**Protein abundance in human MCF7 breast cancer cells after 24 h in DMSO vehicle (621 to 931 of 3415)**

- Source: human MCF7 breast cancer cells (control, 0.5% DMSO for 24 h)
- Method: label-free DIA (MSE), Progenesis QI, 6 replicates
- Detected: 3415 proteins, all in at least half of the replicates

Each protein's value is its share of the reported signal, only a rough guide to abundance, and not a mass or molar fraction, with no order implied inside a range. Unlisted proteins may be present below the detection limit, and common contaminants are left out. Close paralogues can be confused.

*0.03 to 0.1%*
- AASDH, Beta-alanine-activating enzyme
- ABAT, 4-aminobutyrate aminotransferase, mitochondrial
- ABCA8, ABC-type organic anion transporter ABCA8
- ACAD8, Isobutyryl-CoA dehydrogenase, mitochondrial
- ACE, Angiotensin-converting enzyme
- ACTG1, Actin_ cytoplasmic 2
- AIFM3, Apoptosis-inducing factor 3
- AK2, Adenylate kinase 2, mitochondrial
- APEH, Acylamino-acid-releasing enzyme
- ARCN1, Coatomer subunit delta
- ARHGAP1, Rho GTPase-activating protein 1
- ARID1B, AT-rich interactive domain-containing protein 1B
- ASCC2, Activating signal cointegrator 1 complex subunit 2
- ATAD3B, ATPase family AAA domain-containing protein 3B
- ATP1B1, Sodium/potassium-transporting ATPase subunit beta-1
- ATXN2L, Ataxin-2-like protein
- BAG3, BAG family molecular chaperone regulator 3
- BCAS2, Pre-mRNA-splicing factor SPF27
- BLVRA, Biliverdin reductase A
- CCDC57, Coiled-coil domain-containing protein 57
- CIRBP, Cold-inducible RNA-binding protein
- CKAP4, Cytoskeleton-associated protein 4
- CLTB, Clathrin light chain B
- CNDP2, Cytosolic non-specific dipeptidase
- CSNK1A1, Casein kinase I isoform alpha
- CYCS, Cytochrome c
- CYP51A1, Lanosterol 14-alpha demethylase
- DDX46, Probable ATP-dependent RNA helicase DDX46
- DHCR7, 7-dehydrocholesterol reductase
- DHX29, ATP-dependent RNA helicase DHX29
- ECH1, Delta(3,5)-Delta(2,4)-dienoyl-CoA isomerase, mitochondrial
- EIF2S2, Eukaryotic translation initiation factor 2 subunit 2
- EIF3E, Eukaryotic translation initiation factor 3 subunit E
- EIF3F, Eukaryotic translation initiation factor 3 subunit F
- ELOC, Elongin-C
- ESD, S-formylglutathione hydrolase
- FH, Fumarate hydratase, mitochondrial
- GART, Trifunctional purine biosynthetic protein adenosine-3
- GNAS, Guanine nucleotide-binding protein G(s) subunit alpha isoforms XLas
- GNB1, Guanine nucleotide-binding protein G(I)/G(S)/G(T) subunit beta-1
- GORASP2, Golgi reassembly-stacking protein 2
- GPD2, Glycerol-3-phosphate dehydrogenase, mitochondrial
- GRB2, Growth factor receptor-bound protein 2
- GRHL2, Grainyhead-like protein 2 homolog
- GTDC1, tRNA-queuosine alpha-mannosyltransferase
- HADH, Hydroxyacyl-coenzyme A dehydrogenase, mitochondrial
- HNRNPH2, Heterogeneous nuclear ribonucleoprotein H2
- HNRNPR, Heterogeneous nuclear ribonucleoprotein R
- HSD17B4, Peroxisomal multifunctional enzyme type 2
- IQCA1L, IQ and AAA domain-containing protein 1-like
- KANK4, KN motif and ankyrin repeat domain-containing protein 4
- MAGI1, Membrane-associated guanylate kinase, WW and PDZ domain-containing protein 1
- MCM5, DNA replication licensing factor MCM5
- MYL3, Myosin light chain 3
- MYO1C, Unconventional myosin-Ic
- NAPA, Alpha-soluble NSF attachment protein
- NIN, Ninein
- NOP58, Nucleolar protein 58
- NSDHL, Sterol-4-alpha-carboxylate 3-dehydrogenase, decarboxylating
- PAPLN, Papilin
- PAPSS2, Bifunctional 3'-phosphoadenosine 5'-phosphosulfate synthase 2
- PCK2, Phosphoenolpyruvate carboxykinase [GTP], mitochondrial
- PCMT1, Protein-L-isoaspartate(D-aspartate) O-methyltransferase
- PDGFRB, Platelet-derived growth factor receptor beta
- PDHA1, Pyruvate dehydrogenase E1 component subunit alpha, somatic form, mitochondrial
- PHPT1, 14 kDa phosphohistidine phosphatase
- PLEC, Plectin
- PLIN3, Perilipin-3
- PNN, Pinin
- PPA2, Inorganic pyrophosphatase 2, mitochondrial
- PPIE, Peptidyl-prolyl cis-trans isomerase E
- PSMA1, Proteasome subunit alpha type-1
- PSMA2, Proteasome subunit alpha type-2
- PSMD14, 26S proteasome non-ATPase regulatory subunit 14
- PSME3, Proteasome activator complex subunit 3
- PTRH2, Peptidyl-tRNA hydrolase 2, mitochondrial
- RAB1B, Ras-related protein Rab-1B
- RAB8A, Ras-related protein Rab-8A
- RALA, Ras-related protein Ral-A
- RNF112, RING finger protein 112
- RPL6, Large ribosomal subunit protein eL6
- RSF1, Remodeling and spacing factor 1
- RTCB, RNA-splicing ligase RtcB homolog
- RTRAF, RNA transcription, translation and transport factor protein
- SCAMP3, Secretory carrier-associated membrane protein 3
- SDHA, Succinate dehydrogenase [ubiquinone] flavoprotein subunit, mitochondrial
- SEC13, Protein SEC13 homolog
- SELENBP1, Methanethiol oxidase
- SF3B1, Splicing factor 3B subunit 1
- SF3B2, Splicing factor 3B subunit 2
- SFSWAP, Splicing factor, suppressor of white-apricot homolog
- SGCD, Delta-sarcoglycan
- SGO2, Shugoshin 2
- SMARCA5, SWI/SNF-related matrix-associated actin-dependent regulator of chromatin subfamily A member 5
- SNRNP200, U5 small nuclear ribonucleoprotein 200 kDa helicase
- SNRPD1, Small nuclear ribonucleoprotein Sm D1
- STRAP, Serine-threonine kinase receptor-associated protein
- STUB1, E3 ubiquitin-protein ligase CHIP
- SYTL2, Synaptotagmin-like protein 2
- TACSTD2, Tumor-associated calcium signal transducer 2
- TARS1, Threonine--tRNA ligase 1, cytoplasmic
- TAX1BP3, Tax1-binding protein 3
- TBRG4, FAST kinase domain-containing protein 4
- TECR, Very-long-chain enoyl-CoA reductase
- THOC2, THO complex subunit 2
- TMCO1, Calcium load-activated calcium channel
- TNPO1, Transportin-1
- TOP1, DNA topoisomerase 1
- TWF1, Twinfilin-1
- VAMP3, Vesicle-associated membrane protein 3
- VDAC3, Non-selective voltage-gated ion channel VDAC3
- WARS1, Tryptophan--tRNA ligase, cytoplasmic
- XPO1, Exportin-1
- YWHAH, 14-3-3 protein eta
- ZNF490, Zinc finger protein 490
- ZNF532, Zinc finger protein 532

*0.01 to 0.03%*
- ABCF1, ATP-binding cassette sub-family F member 1
- ACAP2, Arf-GAP with coiled-coil, ANK repeat and PH domain-containing protein 2
- ACOT13, Acyl-coenzyme A thioesterase 13
- ACOX1, Peroxisomal acyl-coenzyme A oxidase 1
- ADGRG6, Adhesion G-protein coupled receptor G6
- ANO2, Anoctamin-2
- ANXA4, Annexin A4
- ANXA7, Annexin A7
- AP1S1, AP-1 complex subunit sigma-1A
- AP2M1, AP-2 complex subunit mu
- APOO, MICOS complex subunit MIC26
- ARL1, ADP-ribosylation factor-like protein 1
- ARPC2, Actin-related protein 2/3 complex subunit 2
- ARPC5, Actin-related protein 2/3 complex subunit 5
- ARPC5L, Actin-related protein 2/3 complex subunit 5-like protein
- ATL3, Atlastin-3
- ATP5PB, ATP synthase peripheral stalk subunit b, mitochondrial
- ATP6V1A, V-type proton ATPase catalytic subunit A
- BLTP3A, Bridge-like lipid transfer protein family member 3A
- BLTP3B, Bridge-like lipid transfer protein family member 3B
- C1S, Complement C1s subcomponent
- C3, Complement C3
- CAD, Multifunctional protein CAD
- CASK, Peripheral plasma membrane protein CASK
- CAV1, Caveolin-1
- CCAR2, Cell cycle and apoptosis regulator protein 2
- CCDC141, Coiled-coil domain-containing protein 141
- CCDC30, Coiled-coil domain-containing protein 30
- CEACAM6, Cell adhesion molecule CEACAM6
- CEP290, Centrosomal protein of 290 kDa
- CFH, Complement factor H
- CLDN3, Claudin-3
- CLDN7, Claudin-7
- CNBP, CCHC-type zinc finger nucleic acid binding protein
- COMT, Catechol O-methyltransferase
- COPG1, Coatomer subunit gamma-1
- CPSF1, Cleavage and polyadenylation specificity factor subunit 1
- CUL2, Cullin-2
- CYC1, Cytochrome c1, heme protein, mitochondrial
- DARS1, Aspartate--tRNA ligase, cytoplasmic
- DBNL, Drebrin-like protein
- DCTN2, Dynactin subunit 2
- DCTPP1, dCTP pyrophosphatase 1
- DDX18, ATP-dependent RNA helicase DDX18
- DHX16, Pre-mRNA-splicing factor ATP-dependent RNA helicase DHX16
- DNAH1, Dynein heavy chain 1_ axonemal
- DNAJC5, DnaJ homolog subfamily C member 5
- DPM1, Dolichol-phosphate mannosyltransferase subunit 1
- DPP9, Dipeptidyl peptidase 9
- DPYSL2, Dihydropyrimidinase-related protein 2
- DRG1, Developmentally-regulated GTP-binding protein 1
- DYNLL2, Dynein light chain 2, cytoplasmic
- EEIG1, Early estrogen-induced gene 1 protein
- EFTUD2, 116 kDa U5 small nuclear ribonucleoprotein component
- EGFLAM, Pikachurin
- EIF6, Eukaryotic translation initiation factor 6
- ERCC6L, DNA excision repair protein ERCC-6-like
- ERMP1, Endoplasmic reticulum metallopeptidase 1
- ERP44, Endoplasmic reticulum resident protein 44
- EWSR1, RNA-binding protein EWS
- FAM83H, Protein FAM83H
- FAM98C, Protein FAM98C
- FASN, Fatty acid synthase
- FBL, rRNA 2'-O-methyltransferase fibrillarin
- GALK1, Galactokinase
- GARS1, Glycine--tRNA ligase
- GATD3, Glutamine amidotransferase-like class 1 domain-containing protein 3, mitochondrial
- GIPC1, PDZ domain-containing protein GIPC1
- GLA, Alpha-galactosidase A
- GMPPB, Mannose-1-phosphate guanylyltransferase catalytic subunit beta
- GPRIN3, G protein-regulated inducer of neurite outgrowth 3
- GPSM2, G-protein-signaling modulator 2
- GRIN2A, Glutamate receptor ionotropic, NMDA 2A
- GSTK1, Glutathione S-transferase kappa 1
- GTF3C1, General transcription factor 3C polypeptide 1
- H4C1, Histone H4
- HADHB, Trifunctional enzyme subunit beta, mitochondrial
- HIBADH, 3-hydroxyisobutyrate dehydrogenase, mitochondrial
- HINT2, Adenosine 5'-monophosphoramidase HINT2
- HNRNPH3, Heterogeneous nuclear ribonucleoprotein H3
- IDH3A, Isocitrate dehydrogenase [NAD] subunit alpha, mitochondrial
- IQGAP3, Ras GTPase-activating-like protein IQGAP3
- JUP, Junction plakoglobin
- KIAA0100, KIAA0100_ isoform CRA_a
- KIF5B, Kinesin-1 heavy chain
- KPNA4, Importin subunit alpha-3
- LAP3, Cytosol aminopeptidase
- LYPLA1, Acyl-protein thioesterase 1
- MAGOH/MAGOHB, Protein mago nashi homolog
- MAPK3, Mitogen-activated protein kinase 3
- MAPK6, Mitogen-activated protein kinase 6
- MARS1, Methionine--tRNA ligase, cytoplasmic
- MAT2A, S-adenosylmethionine synthase isoform type-2
- MBD5, Methyl-CpG-binding domain protein 5
- MCM3, DNA replication licensing factor MCM3
- MOGS, Mannosyl-oligosaccharide glucosidase
- MSH3, DNA mismatch repair protein Msh3
- MTCH2, Mitochondrial carrier homolog 2
- MYADM, Myeloid-associated differentiation marker
- MYH10, Myosin-10
- MYH7B, Myosin-7B
- MYO5C, Unconventional myosin-Vc
- NARS1, Asparagine--tRNA ligase, cytoplasmic
- NAV3, Neuron navigator 3
- NT5DC1, 5'-nucleotidase domain-containing protein 1
- NUB1, NEDD8 ultimate buster 1
- OCIAD2, OCIA domain-containing protein 2
- OGDH, 2-oxoglutarate dehydrogenase complex component E1
- PAFAH1B3, Platelet-activating factor acetylhydrolase IB subunit alpha1
- PC, Pyruvate carboxylase, mitochondrial
- PDLIM1, PDZ and LIM domain protein 1
- PGRMC2, Membrane-associated progesterone receptor component 2
- PLA2G6, 85/88 kDa calcium-independent phospholipase A2
- PRKG1, cGMP-dependent protein kinase 1
- PRMT5, Protein arginine N-methyltransferase 5
- PSAP, Prosaposin
- PSMD1, 26S proteasome non-ATPase regulatory subunit 1
- PSMD5, 26S proteasome non-ATPase regulatory subunit 5
- PSMD9, 26S proteasome non-ATPase regulatory subunit 9
- PXN, Paxillin
- PYGB, Glycogen phosphorylase, brain form
- RAB15, Ras-related protein Rab-15
- RAB27B, Ras-related protein Rab-27B
- RAC1/RAC2, Ras-related C3 botulinum toxin substrate 1
- RBBP4, Histone-binding protein RBBP4
- RNPEP, Aminopeptidase B
- RPL7L1, Ribosomal protein uL30-like
- RPRD1B, Regulation of nuclear pre-mRNA domain-containing protein 1B
- RPS17, Small ribosomal subunit protein eS17
- RPUSD2, Pseudouridylate synthase RPUSD2
- SAR1B, Small COPII coat GTPase SAR1B
- SCCPDH, Saccharopine dehydrogenase-like oxidoreductase
- SF3A1, Splicing factor 3A subunit 1
- SKP1, S-phase kinase-associated protein 1
- SLC12A2, Solute carrier family 12 member 2
- SLC25A1, Tricarboxylate transport protein, mitochondrial
- SLC25A13, Electrogenic aspartate/glutamate antiporter SLC25A13, mitochondrial
- SMC1A, Structural maintenance of chromosomes protein 1A
- SNRPF, Small nuclear ribonucleoprotein F
- SNX1, Sorting nexin-1
- SNX13, Sorting nexin-13
- SPCS2, Signal peptidase complex subunit 2
- SPTBN1, Spectrin beta chain_ non-erythrocytic 1
- SRM, Spermidine synthase
- SRP72, Signal recognition particle subunit SRP72
- SRRM1, Serine/arginine repetitive matrix protein 1
- SRSF10, Serine/arginine-rich splicing factor 10
- SRSF7, Serine/arginine-rich splicing factor 7
- SSR3, Translocon-associated protein subunit gamma
- SSRP1, FACT complex subunit SSRP1
- STAU1, Double-stranded RNA-binding protein Staufen homolog 1
- STOM, Stomatin
- STT3A, Dolichyl-diphosphooligosaccharide--protein glycosyltransferase subunit STT3A
- STX4, Syntaxin-4
- STX6/STX10, Syntaxin-6
- SULT2B1, Sulfotransferase 2B1
- SUPT16H, FACT complex subunit SPT16
- SYCP2L, Synaptonemal complex protein 2-like
- SYNJ2, Synaptojanin-2
- TACO1, Translational activator of cytochrome c oxidase 1
- TARDBP, TAR DNA-binding protein 43
- TDRD15, Tudor domain-containing protein 15
- TDRD7, Tudor domain-containing protein 7
- THUMPD1, THUMP domain-containing protein 1
- TMOD3, Tropomodulin-3
- TMX1, Thioredoxin-related transmembrane protein 1
- TOGARAM1, TOG array regulator of axonemal microtubules protein 1
- TPBG, Trophoblast glycoprotein
- TRIM25, E3 ubiquitin/ISG15 ligase TRIM25
- TRIP11, Thyroid receptor-interacting protein 11
- TRPM7, Transient receptor potential cation channel subfamily M member 7
- TUBB1, Tubulin beta-1 chain
- TUBB3, Tubulin beta-3 chain
- TUT4, Terminal uridylyltransferase 4
- UACA, Uveal autoantigen with coiled-coil domains and ankyrin repeats
- UAP1L1, UDP-N-acetylhexosamine pyrophosphorylase-like protein 1
- UBA2, SUMO-activating enzyme subunit 2
- UBA6, Ubiquitin-like modifier-activating enzyme 6
- UBE2Z, Ubiquitin-conjugating enzyme E2 Z
- UBQLN1, Ubiquilin-1
- UBTF, Nucleolar transcription factor 1
- UFL1, E3 UFM1-protein ligase 1
- UQCRB, Cytochrome b-c1 complex subunit 7
- USP5, Ubiquitin carboxyl-terminal hydrolase 5
- USP7, Ubiquitin carboxyl-terminal hydrolase 7
- UTS2, Urotensin-2
- VARS1, Valine--tRNA ligase
- VCL, Vinculin
- VDAC2, Non-selective voltage-gated ion channel VDAC2
- XPC, DNA repair protein complementing XP-C cells
- XPOT, Exportin-T
- ZDHHC2, Palmitoyltransferase ZDHHC2
- ZFYVE21, Zinc finger FYVE domain-containing protein 21
- ZGRF1, 5'-3' DNA helicase ZGRF1
- ZNF570, Zinc finger protein 570